**deoB (Phosphopentomutase) in Proteus mirabilis**

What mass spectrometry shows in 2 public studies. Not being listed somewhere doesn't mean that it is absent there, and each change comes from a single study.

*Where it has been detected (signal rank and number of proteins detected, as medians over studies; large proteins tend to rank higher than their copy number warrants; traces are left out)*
biofilm (Proteus mirabilis with Escherichia coli); no. 600 of 5300 (1 study)
biofilm (Proteus mirabilis with Escherichia coli with Enterococcus faecalis); no. 660 of 5700 (1 study)
cultured cells; no. 390 of 1700 (1 study)
biofilm (Proteus mirabilis with Enterococcus faecalis); no. 730 of 5000 (1 study)